**Neurospora crassa Phosphoribosylaminoimidazole-succinocarboxamide synthase (ad-3A)**

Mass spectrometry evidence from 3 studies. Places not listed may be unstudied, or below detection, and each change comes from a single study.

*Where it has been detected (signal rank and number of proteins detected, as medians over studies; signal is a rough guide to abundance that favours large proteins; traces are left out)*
- cultured cells  #310 of 3200 (2 studies, 200 to 430)
- mycelium  #420 of 3600 (1 study)
- conidia  #520 of 3600 (1 study)